Title: Laminin subunit gamma 2 (Lamc2), Rattus norvegicus [F1LRH4]

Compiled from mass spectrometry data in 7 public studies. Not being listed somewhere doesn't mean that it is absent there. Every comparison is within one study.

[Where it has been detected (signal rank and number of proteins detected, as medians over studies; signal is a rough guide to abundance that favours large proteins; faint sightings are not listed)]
- cardiomyocytes  no. 1400 of 4700 (2 studies, 830 to 1900)
- testis  no. 1600 of 5600 (1 study)
- atrial cardiomyocytes  no. 1500 of 4400 (1 study)
- lung  no. 2200 of 7600 (2 studies, 910 to 3400)
- prostate  no. 2100 of 3900 (1 study)

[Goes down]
- Tbx18 transduction vs GFP transduction [neonatal rat ventricular myocytes in culture]: 1.3-fold (n=5)